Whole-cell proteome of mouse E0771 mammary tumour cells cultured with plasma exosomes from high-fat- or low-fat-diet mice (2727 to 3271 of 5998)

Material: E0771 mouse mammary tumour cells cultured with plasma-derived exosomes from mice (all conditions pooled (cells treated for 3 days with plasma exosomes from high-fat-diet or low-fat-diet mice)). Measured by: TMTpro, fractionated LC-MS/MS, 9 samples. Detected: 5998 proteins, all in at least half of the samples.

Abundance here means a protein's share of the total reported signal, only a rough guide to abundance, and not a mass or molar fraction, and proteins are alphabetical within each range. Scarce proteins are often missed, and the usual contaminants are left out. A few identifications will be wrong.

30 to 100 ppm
gene name,name
Aarsd1,Alanyl-tRNA editing protein Aarsd1
Abcb7,"Iron-sulfur clusters transporter ABCB7, mitochondrial"
Abcd1,ATP-binding cassette sub-family D member 1
Abhd12,Lysophosphatidylserine lipase ABHD12
Abhd16a,Phosphatidylserine lipase ABHD16A
Acadm,"Medium-chain specific acyl-CoA dehydrogenase, mitochondrial"
Acat2,"Acetyl-CoA acetyltransferase, cytosolic"
Acot9/Acot10,"Acyl-coenzyme A thioesterase 9, mitochondrial"
Acp6,Lysophosphatidic acid phosphatase type 6
Acy1,Aminoacylase-1
Adat3,Probable inactive tRNA-specific adenosine deaminase-like protein 3
Ado,2-aminoethanethiol dioxygenase
Adpgk,ADP-dependent glucokinase
Adprs,ADP-ribosylhydrolase ARH3
Ago2,Protein argonaute-2
Agrn,Agrin
Aimp2,Aminoacyl tRNA synthase complex-interacting multifunctional protein 2
Aip,AH receptor-interacting protein
Ajuba,LIM domain-containing protein ajuba
Ak6,Adenylate kinase isoenzyme 6
Akirin2,Akirin-2
Akr1b8,Aldose reductase-related protein 2
Akr7a2,Aflatoxin B1 aldehyde reductase member 2
Akt3,RAC-gamma serine/threonine-protein kinase
Aldh3a2,Aldehyde dehydrogenase family 3 member A2
Aldh7a1,Alpha-aminoadipic semialdehyde dehydrogenase
Anapc4,Anaphase-promoting complex subunit 4
Anapc5,Anaphase-promoting complex subunit 5
Ankrd27,Ankyrin repeat domain-containing protein 27
Anks1a,Ankyrin repeat and SAM domain-containing protein 1A
Anp32b,Acidic leucine-rich nuclear phosphoprotein 32 family member B
Appl1,DCC-interacting protein 13-alpha
Araf,Serine/threonine-protein kinase A-Raf
Arap1,"Arf-GAP with Rho-GAP domain, ANK repeat and PH domain-containing protein 1"
Arglu1,Arginine and glutamate-rich protein 1
Arl1,ADP-ribosylation factor-like protein 1
Armc1,Armadillo repeat-containing protein 1
Arnt,Aryl hydrocarbon receptor nuclear translocator
Arrb2,Beta-arrestin-2
As3mt,Arsenite methyltransferase
Asap1,"Arf-GAP with SH3 domain, ANK repeat and PH domain-containing protein 1"
Atad5,ATPase family AAA domain-containing protein 5
Atf7,Cyclic AMP-dependent transcription factor ATF-7
Atm,Serine-protein kinase ATM
Atp6v0d1,V-type proton ATPase subunit d 1
Atp6v1f,V-type proton ATPase subunit F
Aup1,Lipid droplet-regulating VLDL assembly factor AUP1
Azi2,5-azacytidine-induced protein 2
Bag4,BAG family molecular chaperone regulator 4
Baz2b,Bromodomain adjacent to zinc finger domain protein 2B
Bcap29,B-cell receptor-associated protein 29
Bcat2,"Branched-chain-amino-acid aminotransferase, mitochondrial"
Bcr,Breakpoint cluster region protein
Bend3,BEN domain-containing protein 3
Bles03,UPF0696 protein C11orf68 homolog
Blvra,Biliverdin reductase A
Bmi1,Polycomb complex protein BMI-1
Bmpr2,Bone morphogenetic protein receptor type-2
Brd7,Bromodomain-containing protein 7
Btf3l4,Transcription factor BTF3 homolog 4
Bub1,Mitotic checkpoint serine/threonine-protein kinase BUB1
Capn5,Calpain-5
Card19,Caspase recruitment domain-containing protein 19
Cbl,E3 ubiquitin-protein ligase CBL
Cc2d1a,Coiled-coil and C2 domain-containing protein 1A
Ccdc134,Coiled-coil domain-containing protein 134
Ccdc6,Coiled-coil domain-containing protein 6
Ccdc97,Coiled-coil domain-containing protein 97
Ccn1,CCN family member 1
Ccnb2,G2/mitotic-specific cyclin-B2
Ccnt1,Cyclin-T1
Cd109,CD109 antigen
Cdc16,Cell division cycle protein 16 homolog
Cdk5rap3,CDK5 regulatory subunit-associated protein 3
Cep250,Centrosome-associated protein CEP250
Cep350,Centrosome-associated protein 350
Cetn2/Cetn1,Centrin-2
Chek2,Serine/threonine-protein kinase Chk2
Chkb,Choline/ethanolamine kinase
Chmp5,Charged multivesicular body protein 5
Cks1b,Cyclin-dependent kinases regulatory subunit 1
Clcc1,Chloride channel CLIC-like protein 1
Clta,Clathrin light chain A
Clybl,"Citramalyl-CoA lyase, mitochondrial"
Cnn2,Calponin-2
Cnot8,CCR4-NOT transcription complex subunit 8
Cntrl,Centriolin
Coa7,Cytochrome c oxidase assembly factor 7
Cog4,Conserved oligomeric Golgi complex subunit 4
Cog5,Conserved oligomeric Golgi complex subunit 5
Col4a1,Collagen alpha-1(IV) chain
Comt,Catechol O-methyltransferase
Comtd1,Catechol O-methyltransferase domain-containing protein 1
Copz1,Coatomer subunit zeta-1
Coro7,Coronin-7
Cox4i1,"Cytochrome c oxidase subunit 4 isoform 1, mitochondrial"
Csnk1e/Csnk1d,Casein kinase I isoform epsilon
Cstf1,Cleavage stimulation factor subunit 1
Ctnna1,Catenin alpha-1
Cul4b,Cullin-4B
Cwc22,Pre-mRNA-splicing factor CWC22 homolog
Cwf19l1,CWF19-like protein 1
Cwf19l2,CWF19-like protein 2
Cxxc1,CXXC-type zinc finger protein 1
Cycs,"Cytochrome c, somatic"
Czib,CXXC motif containing zinc binding protein
Dap,Death-associated protein 1
Dcaf8,DDB1- and CUL4-associated factor 8
Dcp2,m7GpppN-mRNA hydrolase
Dctpp1,dCTP pyrophosphatase 1
Dcun1d1,DCN1-like protein 1
Dennd4b,DENN domain-containing protein 4B
Dhrs7,Dehydrogenase/reductase SDR family member 7
Dip2b,Disco-interacting protein 2 homolog B
Dixdc1,Dixin
Dnajc17,DnaJ homolog subfamily C member 17
Dnph1,5-hydroxymethyl-dUMP N-hydrolase
DSCC1,Sister chromatid cohesion protein DCC1
Dsn1,Kinetochore-associated protein DSN1 homolog
Dtl,Denticleless protein homolog
Dtymk,Thymidylate kinase
Dvl2,Segment polarity protein dishevelled homolog DVL-2
Echdc3,"Enoyl-CoA hydratase domain-containing protein 3, mitochondrial"
Echs1,"Enoyl-CoA hydratase, mitochondrial"
Eci1,"Enoyl-CoA delta isomerase 1, mitochondrial"
Edc3,Enhancer of mRNA-decapping protein 3
Ehd4,EH domain-containing protein 4
Ehmt2,Histone-lysine N-methyltransferase EHMT2
Eif2d,Eukaryotic translation initiation factor 2D
Elf2,ETS-related transcription factor Elf-2
Emsy,BRCA2-interacting transcriptional repressor EMSY
Eno3,Beta-enolase
Eogt,EGF domain-specific O-linked N-acetylglucosamine transferase
Erbb2,Receptor tyrosine-protein kinase erbB-2
Exoc2,Exocyst complex component 2
Exoc5,Exocyst complex component 5
Exoc7,Exocyst complex component 7
Exosc4,Exosome complex component RRP41
Fads2,Acyl-CoA 6-desaturase
Fahd1,"Oxaloacetate tautomerase FAHD1, mitochondrial"
Fam114a1,Protein Noxp20
Fam177a1,Protein FAM177A1
Fam76b,Protein FAM76B
Far1,Fatty acyl-CoA reductase 1
Fblim1,Filamin-binding LIM protein 1
Fbxw11/Btrc,F-box/WD repeat-containing protein 11
Fcho2,F-BAR domain only protein 2
Fcsk,L-fucose kinase
Fez2,Fasciculation and elongation protein zeta-2
Fkbp9,Peptidyl-prolyl cis-trans isomerase FKBP9
Fnbp1l,Formin-binding protein 1-like
Fnbp4,Formin-binding protein 4
Foxk1,Forkhead box protein K1
Foxk2,Forkhead box protein K2
FRRS1,Ferric-chelate reductase 1
Fyco1,FYVE and coiled-coil domain-containing protein 1
Fyttd1,UAP56-interacting factor
Gale,UDP-glucose 4-epimerase
Gas7,Growth arrest-specific protein 7
Gcc1,GRIP and coiled-coil domain-containing protein 1
Gfm2,"Ribosome-releasing factor 2, mitochondrial"
Gga3,ADP-ribosylation factor-binding protein GGA3
Gigyf1,GRB10-interacting GYF protein 1
Gins2,DNA replication complex GINS protein PSF2
Gins3,DNA replication complex GINS protein PSF3
Git1,ARF GTPase-activating protein GIT1
Gla,Alpha-galactosidase A
Gnpnat1,Glucosamine 6-phosphate N-acetyltransferase
Golim4,Golgi integral membrane protein 4
Golm1,Golgi membrane protein 1
Gorab,RAB6-interacting golgin
Gorasp2,Golgi reassembly-stacking protein 2
Gpatch1,G patch domain-containing protein 1
Gpnmb,Transmembrane glycoprotein NMB
Grk6,G protein-coupled receptor kinase 6
Gspt2,Eukaryotic peptide chain release factor GTP-binding subunit ERF3B
Gstm1,Glutathione S-transferase Mu 1
Gstt1,Glutathione S-transferase theta-1
Gstt3,Glutathione S-transferase theta-3
Gtf3c5,General transcription factor 3C polypeptide 5
Gtpbp1,GTP-binding protein 1
Haus4,HAUS augmin-like complex subunit 4
Haus5,HAUS augmin-like complex subunit 5
Haus7,HAUS augmin-like complex subunit 7
Hax1,HCLS1-associated protein X-1
Heatr6,HEAT repeat-containing protein 6
Hectd3,E3 ubiquitin-protein ligase HECTD3
Helz,Probable helicase with zinc finger domain
Hirip3,HIRA-interacting protein 3
Hmbs,Porphobilinogen deaminase
Hps5,BLOC-2 complex member HPS5
Hspbap1,HSPB1-associated protein 1
Ice1,Little elongation complex subunit 1
Ifrd1,Interferon-related developmental regulator 1
Igf2bp1,Insulin-like growth factor 2 mRNA-binding protein 1
Ilkap,Integrin-linked kinase-associated serine/threonine phosphatase 2C
Ilvbl,2-hydroxyacyl-CoA lyase 2
Inpp5b,"Type II inositol 1,4,5-trisphosphate 5-phosphatase"
Ints4,Integrator complex subunit 4
Ints7,Integrator complex subunit 7
Ireb2,Iron-responsive element-binding protein 2
Irf3,Interferon regulatory factor 3
Itpr1,"Inositol 1,4,5-trisphosphate-gated calcium channel ITPR1"
Itsn1,Intersectin-1
Ivd,"Isovaleryl-CoA dehydrogenase, mitochondrial"
Kansl2,KAT8 regulatory NSL complex subunit 2
Katna1,Katanin p60 ATPase-containing subunit A1
Kdm4a,Lysine-specific demethylase 4A
Kif1b,Kinesin-like protein KIF1B
Kif3b,Kinesin-like protein KIF3B
Kirrel1,Kin of IRRE-like protein 1
Kmt2b,Histone-lysine N-methyltransferase 2B
L1cam,Neural cell adhesion molecule L1
Lamp1,Lysosome-associated membrane glycoprotein 1
Lclat1,Lysocardiolipin acyltransferase 1
Ldlr,Low-density lipoprotein receptor
Lin7c,Protein lin-7 homolog C
Lman2,Vesicular integral-membrane protein VIP36
Lmf2,Lipase maturation factor 2
Lonp2,"Lon protease homolog 2, peroxisomal"
Lrch3,DISP complex protein LRCH3
Lrrc8d,Volume-regulated anion channel subunit LRRC8D
Lrrfip2,Leucine-rich repeat flightless-interacting protein 2
Lsm12,Protein LSM12
Lsm14b,Protein LSM14 homolog B
Ltv1,Protein LTV1 homolog
Lzts2,Leucine zipper putative tumor suppressor 2
Mak16,Protein MAK16 homolog
Map3k20,Mitogen-activated protein kinase kinase kinase 20
Map4k5,Mitogen-activated protein kinase kinase kinase kinase 5
Mapk11,Mitogen-activated protein kinase 11
Mapk14,Mitogen-activated protein kinase 14
Mapk8/Mapk10,Mitogen-activated protein kinase 8
Mark2,Serine/threonine-protein kinase MARK2
Mastl,Serine/threonine-protein kinase greatwall
Max,Protein max
Maz,Myc-associated zinc finger protein
Mcm3ap,Germinal-center associated nuclear protein
Mcub,"Calcium uniporter regulatory subunit MCUb, mitochondrial"
Mettl17,"Ribosome assembly protein METTL17, mitochondrial"
Mgme1,Mitochondrial genome maintenance exonuclease 1
Mib1,E3 ubiquitin-protein ligase MIB1
Mical1,[F-actin]-monooxygenase MICAL1
Micos13,MICOS complex subunit MIC13
Mmp14,Matrix metalloproteinase-14
Mmtag2,Multiple myeloma tumor-associated protein 2 homolog
Mob1a,MOB kinase activator 1A
Mon2,Protein MON2 homolog
Mpg,DNA-3-methyladenine glycosylase
Mphosph6,M-phase phosphoprotein 6
Mpp7,MAGUK p55 subfamily member 7
Mre11,Double-strand break repair protein MRE11
Mri1,Methylthioribose-1-phosphate isomerase
Mrpl11,Large ribosomal subunit protein uL11m
Mrpl13,Large ribosomal subunit protein uL13m
Mrpl22,Large ribosomal subunit protein uL22m
Mrpl57,Large ribosomal subunit protein mL63
Mrps22,Small ribosomal subunit protein mS22
Mrps26,Small ribosomal subunit protein mS26
Mrps27,Small ribosomal subunit protein mS27
Mrps31,Small ribosomal subunit protein mS31
Mrps5,Small ribosomal subunit protein uS5m
Msl1,Male-specific lethal 1 homolog
Msra,Mitochondrial peptide methionine sulfoxide reductase
Mtarc2,Mitochondrial amidoxime reducing component 2
Mtch1,Mitochondrial carrier homolog 1
Mtch2,Mitochondrial carrier homolog 2
Mtf2,Metal-response element-binding transcription factor 2
Mtmr3,"Phosphatidylinositol-3,5-bisphosphate 3-phosphatase MTMR3"
Mtss1,Protein MTSS 1
Mul1,Mitochondrial ubiquitin ligase activator of NFKB 1
Mvb12a,Multivesicular body subunit 12A
Myadm,Myeloid-associated differentiation marker
Myh14,Myosin-14
Myo10,Unconventional myosin-X
Nadk,NAD kinase
Naf1,H/ACA ribonucleoprotein complex non-core subunit NAF1
Nceh1,Neutral cholesterol ester hydrolase 1
Ncoa3,Nuclear receptor coactivator 3
Ndc1,Nucleoporin NDC1
Ndel1,Nuclear distribution protein nudE-like 1
Ndufa3,NADH dehydrogenase [ubiquinone] 1 alpha subcomplex subunit 3
Ndufb11,"NADH dehydrogenase [ubiquinone] 1 beta subcomplex subunit 11, mitochondrial"
Ndufc2,NADH dehydrogenase [ubiquinone] 1 subunit C2
Nedd4l,E3 ubiquitin-protein ligase NEDD4-like
Nfat5,Nuclear factor of activated T-cells 5
Nfix,Nuclear factor 1 X-type
Nfu1,"NFU1 iron-sulfur cluster scaffold homolog, mitochondrial"
Ngdn,Neuroguidin
Nherf1,Na(+)/H(+) exchange regulatory cofactor NHE-RF1
Nhp2,H/ACA ribonucleoprotein complex subunit 2
Nle1,Notchless protein homolog 1
Nme4,"Nucleoside diphosphate kinase, mitochondrial"
Nmes1,Normal mucosa of esophagus-specific gene 1 protein
Noa1,Nitric oxide-associated protein 1
Nol7,U3 small nucleolar RNA-associated protein NOL7
Nol9,Polynucleotide 5'-hydroxyl-kinase NOL9
Nr3c1,Glucocorticoid receptor
Nrf1,Nuclear respiratory factor 1
Nudcd3,NudC domain-containing protein 3
Numb,Protein numb homolog
Oard1,ADP-ribose glycohydrolase OARD1
Odf2,Outer dense fiber protein 2
Oga,Protein O-GlcNAcase
Orc1,Origin recognition complex subunit 1
Orc3,Origin recognition complex subunit 3
Osbpl2,Oxysterol-binding protein-related protein 2
Osbpl8,Oxysterol-binding protein-related protein 8
Osbpl9,Oxysterol-binding protein-related protein 9
Otud5,OTU domain-containing protein 5
Otud6b,Deubiquitinase OTUD6B
Otulin,Ubiquitin thioesterase otulin
Oxa1l,Mitochondrial inner membrane protein OXA1L
Oxnad1,Oxidoreductase NAD-binding domain-containing protein 1
Oxr1,Oxidation resistance protein 1
Pafah1b2,Platelet-activating factor acetylhydrolase IB subunit alpha2
Pals1,Protein PALS1
Papola,Poly(A) polymerase alpha
Parg,Poly(ADP-ribose) glycohydrolase
Parp10,Protein mono-ADP-ribosyltransferase PARP10
Parp12,Protein mono-ADP-ribosyltransferase PARP12
Pawr,PRKC apoptosis WT1 regulator protein
Pbdc1,Protein PBDC1
Pbk,Lymphokine-activated killer T-cell-originated protein kinase
Pcca,"Propionyl-CoA carboxylase alpha chain, mitochondrial"
Pclaf,PCNA-associated factor
Pcmt1,Protein-L-isoaspartate(D-aspartate) O-methyltransferase
Pdcd6,Programmed cell death protein 6
Pdcl,Phosducin-like protein
Pdgfrb,Platelet-derived growth factor receptor beta
Pdk3,"[Pyruvate dehydrogenase (acetyl-transferring)] kinase isozyme 3, mitochondrial"
Pdpk1,3-phosphoinositide-dependent protein kinase 1
Pdxk,Pyridoxal kinase
Pex13,Peroxisomal membrane protein PEX13
Pfdn1,Prefoldin subunit 1
Pigs,GPI-anchor transamidase component PIGS
Pik3r2,Phosphatidylinositol 3-kinase regulatory subunit beta
Pikfyve,1-phosphatidylinositol 3-phosphate 5-kinase
Pip4k2c,Phosphatidylinositol 5-phosphate 4-kinase type-2 gamma
Pip4p2,"Type 2 phosphatidylinositol 4,5-bisphosphate 4-phosphatase"
Pja1,E3 ubiquitin-protein ligase Praja-1
Pknox1,Homeobox protein PKNOX1
Pla2g15,Lysosomal phospholipase A and acyltransferase
Plcd1,"1-phosphatidylinositol 4,5-bisphosphate phosphodiesterase delta-1"
Plekhg3,Pleckstrin homology domain-containing family G member 3
Pmm1,Phosphomannomutase 1
Pmm2,Phosphomannomutase 2
Pnma5,Paraneoplastic antigen-like protein 5
Pole3,DNA polymerase epsilon subunit 3
Polr2g,DNA-directed RNA polymerase II subunit RPB7
Polrmt,"DNA-directed RNA polymerase, mitochondrial"
Ppa2,"Inorganic pyrophosphatase 2, mitochondrial"
Ppif,"Peptidyl-prolyl cis-trans isomerase F, mitochondrial"
Ppih,Peptidyl-prolyl cis-trans isomerase H
Ppil1,Peptidyl-prolyl cis-trans isomerase-like 1
Ppm1f,Protein phosphatase 1F
Ppp1r12c,Protein phosphatase 1 regulatory subunit 12C
Ppp1r13l,RelA-associated inhibitor
Ppp4r3a,Serine/threonine-protein phosphatase 4 regulatory subunit 3A
Ppp6r1,Serine/threonine-protein phosphatase 6 regulatory subunit 1
Ppwd1,Peptidylprolyl isomerase domain and WD repeat-containing protein 1
Prag1,Inactive tyrosine-protein kinase PRAG1
Preb,Guanine nucleotide-exchange factor SEC12
Prelid1,"PRELI domain-containing protein 1, mitochondrial"
Prkaa1,5'-AMP-activated protein kinase catalytic subunit alpha-1
Prkci,Protein kinase C iota type
Prmt7,Protein arginine N-methyltransferase 7
Psmb8,Proteasome subunit beta type-8
Psme4,Proteasome activator complex subunit 4
Psmg1,Proteasome assembly chaperone 1
Ptp4a2/Ptp4a1,Protein tyrosine phosphatase type IVA 2
Ptpn2,Tyrosine-protein phosphatase non-receptor type 2
Ptpn6,Tyrosine-protein phosphatase non-receptor type 6
Pwp2,Periodic tryptophan protein 2 homolog
Pxk,PX domain-containing protein kinase-like protein
Pycr3,Pyrroline-5-carboxylate reductase 3
Q91V76,Ester hydrolase C11orf54 homolog
Q9D7E4,UPF0449 protein C19orf25 homolog
Qser1,Glutamine and serine-rich protein 1
Qtrt1,Queuine tRNA-ribosyltransferase catalytic subunit 1
Rab11b/Rab11a,Ras-related protein Rab-11B
Rad1,Cell cycle checkpoint protein RAD1
Rad18,E3 ubiquitin-protein ligase RAD18
Rala,Ras-related protein Ral-A
Ralgapb,Ral GTPase-activating protein subunit beta
Ramac,RNA guanine-N7 methyltransferase activating subunit
Rap1gap,Rap1 GTPase-activating protein 1
Rbm10,RNA-binding protein 10
Rbm12,RNA-binding protein 12
Rbm12b2,RNA-binding protein 12B-B
Rbm45,RNA-binding protein 45
Rbms2,"RNA-binding motif, single-stranded-interacting protein 2"
Rbp7,Retinoid-binding protein 7
Rcn3,Reticulocalbin-3
Reep5,Receptor expression-enhancing protein 5
Rel,Proto-oncogene c-Rel
Rer1,Protein RER1
Rere,Arginine-glutamic acid dipeptide repeats protein
Rfc3,Replication factor C subunit 3
Rhbdf1,Inactive rhomboid protein 1
Rhob,Rho-related GTP-binding protein RhoB
Rhog,Rho-related GTP-binding protein RhoG
Rictor,Rapamycin-insensitive companion of mTOR
Rida,2-iminobutanoate/2-iminopropanoate deaminase
Riok2,Serine/threonine-protein kinase RIO2
Ripk1,Receptor-interacting serine/threonine-protein kinase 1
Rngtt,mRNA-capping enzyme
RO60,RNA-binding protein Ro60
Rpf1,Ribosome production factor 1
Rpf2,Ribosome production factor 2 homolog
Rpia,Ribose-5-phosphate isomerase
Rpl7l1,Large ribosomal subunit protein uL30-like 1
Rps19bp1,Active regulator of SIRT1
Rps23,Small ribosomal subunit protein uS12
Rps6kb1,Ribosomal protein S6 kinase beta-1
Rrp15,RRP15-like protein
Rrp8,Ribosomal RNA-processing protein 8
Rsl24d1,Probable ribosome biogenesis protein RLP24
Rsrc2,Arginine/serine-rich coiled-coil protein 2
Rxrb,Retinoic acid receptor RXR-beta
Samd9l,Sterile alpha motif domain-containing protein 9-like
Sash1,SAM and SH3 domain-containing protein 1
Sass6,Spindle assembly abnormal protein 6 homolog
Scly,Selenocysteine lyase
Scpep1,Retinoid-inducible serine carboxypeptidase
Sdc1,Syndecan-1
Sec23ip,SEC23-interacting protein
Sec62,Translocation protein SEC62
Seh1l,Nucleoporin SEH1
Sel1l,Protein sel-1 homolog 1
Sema4c,Semaphorin-4C
Senp3,Sentrin-specific protease 3
Septin10,Septin-10
Setd1a,Histone-lysine N-methyltransferase SETD1A
Sgf29,SAGA-associated factor 29
Sgo1,Shugoshin 1
Sh3glb1,Endophilin-B1
Sipa1l3,Signal-induced proliferation-associated 1-like protein 3
Ska1,SKA complex subunit 1
Slc12a7,Solute carrier family 12 member 7
Slc1a3,Excitatory amino acid transporter 1
Slc1a4,Neutral amino acid transporter A
Slc29a1,Equilibrative nucleoside transporter 1
Slc2a1,"Solute carrier family 2, facilitated glucose transporter member 1"
Slc4a7,Sodium bicarbonate cotransporter 3
Smad4,Mothers against decapentaplegic homolog 4
Smarcad1,SWI/SNF-related matrix-associated actin-dependent regulator of chromatin subfamily A containing DEAD/H box 1
Smarcc2,SWI/SNF complex subunit SMARCC2
Smc5,Structural maintenance of chromosomes protein 5
Smc6,Structural maintenance of chromosomes protein 6
Smg8,Nonsense-mediated mRNA decay factor SMG8
Smndc1,Survival of motor neuron-related-splicing factor 30
Smpd4,Sphingomyelin phosphodiesterase 4
Smyd2,N-lysine methyltransferase SMYD2
Snx12,Sorting nexin-12
Snx2,Sorting nexin-2
Snx27,Sorting nexin-27
Sparc,SPARC
Spast,Spastin
Spg7,Mitochondrial inner membrane m-AAA protease component paraplegin
Sptlc1,Serine palmitoyltransferase 1
Sra1,Steroid receptor RNA activator 1
Srfbp1,Serum response factor-binding protein 1
Srsf4,Serine/arginine-rich splicing factor 4
Stam2,Signal transducing adapter molecule 2
Stambp,STAM-binding protein
Stim2,Stromal interaction molecule 2
Ston1,Stonin-1
Stx6,Syntaxin-6
Stx7,Syntaxin-7
Sufu,Suppressor of fused homolog
Sumo1,Small ubiquitin-related modifier 1
Swi5,DNA repair protein SWI5 homolog
Syap1,Synapse-associated protein 1
Sync,Syncoilin
Taco1,Translational activator of cytochrome c oxidase 1
Tanc1,Protein TANC1
Tank,TRAF family member-associated NF-kappa-B activator
Taok2,Serine/threonine-protein kinase TAO2
Tars3,"Threonine--tRNA ligase 2, cytoplasmic"
Tasor,Protein TASOR
Tasor2,Protein TASOR 2
Tbc1d22a,TBC1 domain family member 22A
Tbc1d5,TBC1 domain family member 5
Tbc1d9b,TBC1 domain family member 9B
Terf2ip,Telomeric repeat-binding factor 2-interacting protein 1
Tex2,Testis-expressed protein 2
Tfam,"Transcription factor A, mitochondrial"
Tfe3,Transcription factor E3
Thada,tRNA (32-2'-O)-methyltransferase regulator THADA
Thoc3,THO complex subunit 3
Tk1,"Thymidine kinase, cytosolic"
Tmem106b,Transmembrane protein 106B
Tmem131,Transmembrane protein 131
Tmem63a,Mechanosensitive cation channel TMEM63A
Tmem87a,Transmembrane protein 87A
Tmf1,TATA element modulatory factor
Trappc11,Trafficking protein particle complex subunit 11
Trip6,Thyroid receptor-interacting protein 6
Tsen54,tRNA-splicing endonuclease subunit Sen54
Tspyl1,Testis-specific Y-encoded-like protein 1
Tyms,Thymidylate synthase
Tyw1,S-adenosyl-L-methionine-dependent tRNA 4-demethylwyosine synthase TYW1
Ube2g1,Ubiquitin-conjugating enzyme E2 G1
Ube2h,Ubiquitin-conjugating enzyme E2 H
Ube2r2,Ubiquitin-conjugating enzyme E2 R2
Ube2s,Ubiquitin-conjugating enzyme E2 S
Ubl4a,Ubiquitin-like protein 4A
Ubl7,Ubiquitin-like protein 7
Ubn2,Ubinuclein-2
Ubxn4,UBX domain-containing protein 4
Ubxn6,UBX domain-containing protein 6
Uck2,Uridine-cytidine kinase 2
Uhrf2,E3 ubiquitin-protein ligase UHRF2
Uimc1,BRCA1-A complex subunit RAP80
Uqcrh,"Cytochrome b-c1 complex subunit 6, mitochondrial"
Uros,Uroporphyrinogen-III synthase
Vps18,Vacuolar protein sorting-associated protein 18 homolog
Vps25,Vacuolar protein-sorting-associated protein 25
Vps33b,Vacuolar protein sorting-associated protein 33B
Vps4a,Vacuolar protein sorting-associated protein 4A
Vps8,Vacuolar protein sorting-associated protein 8 homolog
Vta1,Vacuolar protein sorting-associated protein VTA1 homolog
Vwa8,von Willebrand factor A domain-containing protein 8
Wasf2,Actin-binding protein WASF2
Washc1,WASH complex subunit 1
Wdr45b,WD repeat domain phosphoinositide-interacting protein 3
Wdr81,WD repeat-containing protein 81
Wipf2,WAS/WASL-interacting protein family member 2
Yaf2,YY1-associated factor 2
Yap1,Transcriptional coactivator YAP1
Zc3h10,Zinc finger CCCH domain-containing protein 10
Zcchc9,Zinc finger CCHC domain-containing protein 9
Zdhhc20,Palmitoyltransferase ZDHHC20
Zfand1,AN1-type zinc finger protein 1
Zfyve19,Abscission/NoCut checkpoint regulator
Zkscan1,Zinc finger protein with KRAB and SCAN domains 1
Znf281,Zinc finger protein 281
Znf462,Zinc finger protein 462
Znf568,Zinc finger protein 568
Znf598,E3 ubiquitin-protein ligase ZNF598
Znf622,Cytoplasmic 60S subunit biogenesis factor ZNF622
Znf830,Zinc finger protein 830
Zng1,Zinc-regulated GTPase metalloprotein activator 1
Zw10,Centromere/kinetochore protein zw10 homolog